Equus caballus CELF2 (CUGBP, Elav-like family member 2)

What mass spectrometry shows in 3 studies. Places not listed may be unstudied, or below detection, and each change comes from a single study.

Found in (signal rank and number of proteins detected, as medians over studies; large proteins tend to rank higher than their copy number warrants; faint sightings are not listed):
  left ventricle [rank 2000 of 3600 (2 studies, 1600 to 2400)]
  common digital extensor tendon [rank 2100 of 3800 (1 study)]
  superficial digital flexor tendon [rank 2300 of 4600 (1 study)]
  right atrium [rank 2200 of 3900 (2 studies, 1700 to 2600)]
  left atrium [rank 2200 of 3800 (2 studies, 1700 to 2700)]
  right ventricle [rank 2600 of 4600 (1 study)]